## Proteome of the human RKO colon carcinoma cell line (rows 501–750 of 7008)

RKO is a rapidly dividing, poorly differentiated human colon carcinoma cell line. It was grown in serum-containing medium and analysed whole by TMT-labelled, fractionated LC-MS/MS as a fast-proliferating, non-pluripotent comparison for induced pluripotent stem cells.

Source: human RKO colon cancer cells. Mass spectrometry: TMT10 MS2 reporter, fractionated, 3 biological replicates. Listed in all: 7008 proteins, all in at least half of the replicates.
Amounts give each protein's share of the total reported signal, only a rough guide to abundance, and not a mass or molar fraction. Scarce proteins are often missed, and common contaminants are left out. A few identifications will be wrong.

- Unconventional myosin-Va (MYO5A); 410 ppm
- Hexokinase-2 (HK2); 410 ppm
- Large ribosomal subunit protein eL33 (RPL35A); 410 ppm
- 14-3-3 protein sigma (SFN); 410 ppm
- Ubiquitin carboxyl-terminal hydrolase 15 (USP15); 410 ppm
- Pumilio homolog 3 (PUM3); 410 ppm
- H/ACA ribonucleoprotein complex subunit DKC1 (DKC1); 410 ppm
- Eukaryotic translation initiation factor 4 gamma 3 (EIF4G3); 410 ppm
- E3 ubiquitin-protein ligase BRE1B (RNF40); 410 ppm
- Prohibitin-2 (PHB2); 410 ppm
- ESF1 homolog (ESF1); 410 ppm
- Transport and Golgi organization protein 1 homolog (MIA3); 410 ppm
- LIM domain and actin-binding protein 1 (LIMA1); 410 ppm
- V-type proton ATPase subunit C 1 (ATP6V1C1); 410 ppm
- Leucine-rich repeat flightless-interacting protein 1 (LRRFIP1); 400 ppm
- Heat shock protein 75 kDa, mitochondrial (TRAP1); 400 ppm
- Proteasome activator complex subunit 2 (PSME2); 400 ppm
- Mitochondrial import receptor subunit TOM34 (TOMM34); 400 ppm
- Cohesin subunit SA-2 (STAG2); 400 ppm
- Large ribosomal subunit protein eL6 (RPL6); 400 ppm
- Zinc finger CCCH domain-containing protein 15 (ZC3H15); 400 ppm
- Pre-mRNA-splicing factor ATP-dependent RNA helicase DHX16 (DHX16); 400 ppm
- Phospholipase A-2-activating protein (PLAA); 400 ppm
- Ribonuclease inhibitor (RNH1); 400 ppm
- Paxillin (PXN); 400 ppm
- Tropomyosin beta chain (TPM2); 400 ppm
- Coiled-coil and C2 domain-containing protein 1A (CC2D1A); 400 ppm
- Nucleolar protein 56 (NOP56); 400 ppm
- ATP-dependent RNA helicase DDX42 (DDX42); 400 ppm
- Glycogen phosphorylase, brain form (PYGB); 400 ppm
- Replication factor C subunit 1 (RFC1); 400 ppm
- Eukaryotic translation initiation factor 3 subunit E (EIF3E); 400 ppm
- Atlastin-3 (ATL3); 400 ppm
- Nucleolar protein 8 (NOL8); 400 ppm
- Dedicator of cytokinesis protein 7 (DOCK7); 400 ppm
- Pre-rRNA-processing protein TSR1 homolog (TSR1); 400 ppm
- Paraspeckle component 1 (PSPC1); 390 ppm
- Coatomer subunit beta (COPB1); 390 ppm
- DnaJ homolog subfamily A member 2 (DNAJA2); 390 ppm
- Wings apart-like protein homolog (WAPL); 390 ppm
- Fumarate hydratase, mitochondrial (FH); 390 ppm
- Rab GDP dissociation inhibitor beta (GDI2); 390 ppm
- Transcription termination factor 2 (TTF2); 390 ppm
- Small ribosomal subunit protein eS10 (RPS10); 390 ppm
- DNA polymerase alpha catalytic subunit (POLA1); 390 ppm
- Zyxin (ZYX); 390 ppm
- Chromosome-associated kinesin KIF4A (KIF4A); 390 ppm
- Probable JmjC domain-containing histone demethylation protein 2C (JMJD1C); 390 ppm
- Glucosidase 2 subunit beta (PRKCSH); 390 ppm
- Ras-related protein Rab-1A (RAB1A); 390 ppm
- Sorting nexin-6 (SNX6); 390 ppm
- Twinfilin-1 (TWF1); 390 ppm
- Transaldolase (TALDO1); 390 ppm
- Serum response factor-binding protein 1 (SRFBP1); 390 ppm
- Small ribosomal subunit protein uS3 (RPS3); 390 ppm
- Adenosylhomocysteinase (AHCY); 390 ppm
- Nucleolar protein 6 (NOL6); 390 ppm
- Hypoxia up-regulated protein 1 (HYOU1); 390 ppm
- Serine/arginine-rich splicing factor 9 (SRSF9); 390 ppm
- Extended synaptotagmin-1 (ESYT1); 390 ppm
- Huntingtin-interacting protein 1 (HIP1); 390 ppm
- U2 snRNP-associated SURP motif-containing protein (U2SURP); 390 ppm
- Adenylate kinase isoenzyme 1 (AK1); 380 ppm
- Torsin-1A-interacting protein 1 (TOR1AIP1); 380 ppm
- Shootin-1 (SHTN1); 380 ppm
- Guanine nucleotide-binding protein-like 3 (GNL3); 380 ppm
- Nipped-B-like protein (NIPBL); 380 ppm
- Small ribosomal subunit protein eS6 (RPS6); 380 ppm
- NADH-ubiquinone oxidoreductase 75 kDa subunit, mitochondrial (NDUFS1); 380 ppm
- Cyclin-dependent kinase 12 (CDK12); 380 ppm
- Endophilin-A2 (SH3GL1); 380 ppm
- Alpha-taxilin (TXLNA); 380 ppm
- Protein Niban 2 (NIBAN2); 380 ppm
- Sorting nexin-2 (SNX2); 380 ppm
- Double-stranded RNA-binding protein Staufen homolog 1 (STAU1); 380 ppm
- Large ribosomal subunit protein eL8 (RPL7A); 380 ppm
- WW domain-binding protein 11 (WBP11); 380 ppm
- Probable rRNA-processing protein EBP2 (EBNA1BP2); 380 ppm
- Tumor protein D54 (TPD52L2); 380 ppm
- Large ribosomal subunit protein uL22 (RPL17); 380 ppm
- EH domain-containing protein 1 (EHD1); 380 ppm
- Nicotinamide phosphoribosyltransferase (NAMPT); 380 ppm
- Host cell factor 1 (HCFC1); 380 ppm
- Ribosomal RNA processing protein 1 homolog B (RRP1B); 380 ppm
- Protein flightless-1 homolog (FLII); 380 ppm
- Myosin-14 (MYH14); 380 ppm
- Large ribosomal subunit protein uL30 (RPL7); 380 ppm
- RNA-binding protein 14 (RBM14); 380 ppm
- Nck-associated protein 1 (NCKAP1); 380 ppm
- Coatomer subunit delta (ARCN1); 380 ppm
- Inverted formin-2 (INF2); 380 ppm
- Protein arginine N-methyltransferase 1 (PRMT1); 380 ppm
- Citrate synthase, mitochondrial (CS); 370 ppm
- Transcription factor BTF3 (BTF3); 370 ppm
- Golgin subfamily A member 3 (GOLGA3); 370 ppm
- DNA-directed RNA polymerase II subunit RPB2 (POLR2B); 370 ppm
- F-actin-capping protein subunit beta (CAPZB); 370 ppm
- Mitochondrial disaggregase (CLPB); 370 ppm
- Tripeptidyl-peptidase 2 (TPP2); 370 ppm
- Large ribosomal subunit protein uL10 (RPLP0/RPLP0P6); 370 ppm
- Tropomyosin 3 (TPM3); 370 ppm
- Serpin B6 (SERPINB6); 370 ppm
- Dipeptidyl peptidase 3 (DPP3); 370 ppm
- Deubiquitinating protein VCPIP1 (VCPIP1); 370 ppm
- TBC1 domain family member 15 (TBC1D15); 370 ppm
- Non-histone chromosomal protein HMG-14 (HMGN1); 370 ppm
- DnaJ homolog subfamily C member 2 (DNAJC2); 370 ppm
- Septin-2 (SEPTIN2); 370 ppm
- Serine/arginine-rich splicing factor 1 (SRSF1); 370 ppm
- Peroxisomal multifunctional enzyme type 2 (HSD17B4); 370 ppm
- Fascin (FSCN1); 370 ppm
- Presequence protease, mitochondrial (PITRM1); 370 ppm
- Cullin-4A (CUL4A); 370 ppm
- LIM and SH3 domain protein 1 (LASP1); 370 ppm
- U4/U6 small nuclear ribonucleoprotein Prp3 (PRPF3); 370 ppm
- Peroxiredoxin-2 (PRDX2); 370 ppm
- Eukaryotic translation initiation factor 3 subunit D (EIF3D); 370 ppm
- CD2-associated protein (CD2AP); 370 ppm
- Vasodilator-stimulated phosphoprotein (VASP); 370 ppm
- Perilipin-3 (PLIN3); 360 ppm
- Heterogeneous nuclear ribonucleoprotein U-like protein 1 (HNRNPUL1); 360 ppm
- Transcription factor A, mitochondrial (TFAM); 360 ppm
- Ribonucleoside-diphosphate reductase subunit M2 (RRM2); 360 ppm
- WD repeat-containing protein 1 (WDR1); 360 ppm
- Pumilio homolog 1 (PUM1); 360 ppm
- NudC domain-containing protein 1 (NUDCD1); 360 ppm
- Amino acid transporter heavy chain SLC3A2 (SLC3A2); 360 ppm
- Translation initiation factor IF-2, mitochondrial (MTIF2); 360 ppm
- Twinfilin-2 (TWF2); 360 ppm
- ATP synthase peripheral stalk subunit d, mitochondrial (ATP5PD); 360 ppm
- Polyribonucleotide nucleotidyltransferase 1, mitochondrial (PNPT1); 360 ppm
- Guanine nucleotide exchange factor VAV2 (VAV2); 360 ppm
- Fanconi anemia group I protein (FANCI); 360 ppm
- Adenylate kinase 2, mitochondrial (AK2); 360 ppm
- E3 UFM1-protein ligase 1 (UFL1); 360 ppm
- YLP motif-containing protein 1 (YLPM1); 360 ppm
- Prothymosin alpha (PTMA); 360 ppm
- Probable ATP-dependent RNA helicase DDX27 (DDX27); 360 ppm
- Glycogen debranching enzyme (AGL); 360 ppm
- Cell division cycle and apoptosis regulator protein 1 (CCAR1); 360 ppm
- Lysine-specific demethylase 3B (KDM3B); 360 ppm
- NF-kappa-B-repressing factor (NKRF); 360 ppm
- Tubulin-specific chaperone A (TBCA); 360 ppm
- Ras-related protein Rap-1b (RAP1B/RAP1BL); 360 ppm
- E3 ubiquitin-protein ligase HERC2 (HERC2); 360 ppm
- DNA mismatch repair protein Msh6 (MSH6); 360 ppm
- Aspartate aminotransferase, mitochondrial (GOT2); 360 ppm
- A-kinase anchor protein 12 (AKAP12); 360 ppm
- Drebrin (DBN1); 360 ppm
- Transgelin (TAGLN); 360 ppm
- Ankyrin repeat and KH domain-containing protein 1 (ANKHD1); 360 ppm
- Surfeit locus protein 6 (SURF6); 360 ppm
- Kinesin-like protein KIF15 (KIF15); 360 ppm
- Caprin-1 (CAPRIN1); 350 ppm
- Ran-specific GTPase-activating protein (RANBP1); 350 ppm
- ERO1-like protein alpha (ERO1A); 350 ppm
- RNA polymerase-associated protein RTF1 homolog (RTF1); 350 ppm
- ATP-dependent clpX-like chaperone, mitochondrial (CLPX); 350 ppm
- Symplekin (SYMPK); 350 ppm
- Cytosol aminopeptidase (LAP3); 350 ppm
- Nuclear pore membrane glycoprotein 210 (NUP210); 350 ppm
- Pre-mRNA-processing factor 40 homolog A (PRPF40A); 350 ppm
- Importin-5 (IPO5); 350 ppm
- U3 small nucleolar RNA-associated protein 14 homolog A (UTP14A); 350 ppm
- Apoptosis-inducing factor 1, mitochondrial (AIFM1); 350 ppm
- General transcription factor IIF subunit 1 (GTF2F1); 350 ppm
- Monofunctional C1-tetrahydrofolate synthase, mitochondrial (MTHFD1L); 350 ppm
- Aspartyl/asparaginyl beta-hydroxylase (ASPH); 350 ppm
- Tetratricopeptide repeat protein 27 (TTC27); 350 ppm
- Exportin-1 (XPO1); 350 ppm
- Prostaglandin E synthase 3 (PTGES3); 350 ppm
- Ribosome biogenesis regulatory protein homolog (RRS1); 350 ppm
- Citron Rho-interacting kinase (CIT); 350 ppm
- Arf-GAP with coiled-coil, ANK repeat and PH domain-containing protein 2 (ACAP2); 350 ppm
- E3 ubiquitin-protein ligase UBR5 (UBR5); 350 ppm
- Cysteine--tRNA ligase, cytoplasmic (CARS1); 350 ppm
- EF-hand domain-containing protein D2 (EFHD2); 350 ppm
- Isoleucine--tRNA ligase, mitochondrial (IARS2); 350 ppm
- eIF5-mimic protein 2 (BZW1); 340 ppm
- Cytoplasmic dynein 1 intermediate chain 2 (DYNC1I2); 340 ppm
- Poly(rC)-binding protein 2 (PCBP2); 340 ppm
- E3 ubiquitin-protein ligase UHRF1 (UHRF1); 340 ppm
- BRCA2 and CDKN1A-interacting protein (BCCIP); 340 ppm
- Trans-Golgi network integral membrane protein 2 (TGOLN2); 340 ppm
- Gamma-taxilin (TXLNG); 340 ppm
- Large ribosomal subunit protein uL1 (RPL10A); 340 ppm
- U1 small nuclear ribonucleoprotein 70 kDa (SNRNP70); 340 ppm
- ADP/ATP translocase 3 (SLC25A6); 340 ppm
- Protein SAAL1 (SAAL1); 340 ppm
- Dystonin (DST); 340 ppm
- Actin-related protein 2/3 complex subunit 2 (ARPC2); 340 ppm
- YTH domain-containing family protein 2 (YTHDF2); 340 ppm
- tRNA (adenine(58)-N(1))-methyltransferase non-catalytic subunit TRM6 (TRMT6); 340 ppm
- Scaffold attachment factor B2 (SAFB2); 340 ppm
- Phenylalanine--tRNA ligase beta subunit (FARSB); 340 ppm
- Small glutamine-rich tetratricopeptide repeat-containing protein alpha (SGTA); 340 ppm
- Thioredoxin reductase 1, cytoplasmic (TXNRD1); 340 ppm
- Heterochromatin protein 1-binding protein 3 (HP1BP3); 340 ppm
- SEC23-interacting protein (SEC23IP); 340 ppm
- Lon protease homolog, mitochondrial (LONP1); 340 ppm
- Hepatocyte growth factor-regulated tyrosine kinase substrate (HGS); 340 ppm
- GTP-binding protein 4 (GTPBP4); 340 ppm
- Ribosome quality control complex subunit NEMF (NEMF); 340 ppm
- Queuosine 5'-phosphate N-glycosylase/hydrolase (QNG1); 340 ppm
- Transketolase (TKT); 340 ppm
- Tropomyosin alpha-4 chain (TPM4); 340 ppm
- Phosphopentomutase (PGM2); 340 ppm
- Anamorsin (CIAPIN1); 330 ppm
- Neutral alpha-glucosidase AB (GANAB); 330 ppm
- AP-3 complex subunit beta-1 (AP3B1); 330 ppm
- Elongation factor G, mitochondrial (GFM1); 330 ppm
- Inosine-5'-monophosphate dehydrogenase 2 (IMPDH2); 330 ppm
- TNF receptor-associated factor 2 (TRAF2); 330 ppm
- SWI/SNF complex subunit SMARCC1 (SMARCC1); 330 ppm
- CTP synthase 1 (CTPS1); 330 ppm
- Signal recognition particle receptor subunit beta (SRPRB); 330 ppm
- Peroxiredoxin-6 (PRDX6); 330 ppm
- Cytochrome c oxidase subunit 4 isoform 1, mitochondrial (COX4I1); 330 ppm
- Epidermal growth factor receptor substrate 15-like 1 (EPS15L1); 330 ppm
- Helicase MOV-10 (MOV10); 330 ppm
- 26S proteasome non-ATPase regulatory subunit 12 (PSMD12); 330 ppm
- Sarcolemmal membrane-associated protein (SLMAP); 330 ppm
- Kinesin-like protein KIF21A (KIF21A); 330 ppm
- Heterogeneous nuclear ribonucleoprotein R (HNRNPR); 330 ppm
- TATA-binding protein-associated factor 172 (BTAF1); 330 ppm
- Kinesin light chain 2 (KLC2); 330 ppm
- Parkinson disease protein 7 (PARK7); 330 ppm
- Nucleoporin NUP188 (NUP188); 330 ppm
- Large ribosomal subunit protein eL30 (RPL30); 330 ppm
- ATP-binding cassette sub-family F member 3 (ABCF3); 330 ppm
- Inositol monophosphatase 1 (IMPA1); 330 ppm
- Asparagine--tRNA ligase, cytoplasmic (NARS1); 330 ppm
- Clathrin light chain B (CLTB); 330 ppm
- 4-trimethylaminobutyraldehyde dehydrogenase (ALDH9A1); 330 ppm
- Exportin-7 (XPO7); 330 ppm
- Cullin-2 (CUL2); 330 ppm
- Protein SCAF11 (SCAF11); 330 ppm
- Crooked neck-like protein 1 (CRNKL1); 330 ppm
- Heterogeneous nuclear ribonucleoprotein F (HNRNPF); 330 ppm
- RNA-binding protein RO60 (RO60); 330 ppm
- LIM domain only protein 7 (LMO7); 330 ppm
- Inorganic pyrophosphatase (PPA1); 330 ppm
- Small nuclear ribonucleoprotein Sm D2 (SNRPD2); 330 ppm
- Pyruvate dehydrogenase phosphatase regulatory subunit, mitochondrial (PDPR); 330 ppm
- Nucleosome-remodeling factor subunit BPTF (BPTF); 330 ppm
- 5-oxoprolinase (OPLAH); 330 ppm
- Large ribosomal subunit protein uL2 (RPL8); 330 ppm
- Heterogeneous nuclear ribonucleoprotein D-like (HNRNPDL); 330 ppm
- Luc7-like protein 3 (LUC7L3); 330 ppm
- S-phase kinase-associated protein 1 (SKP1); 320 ppm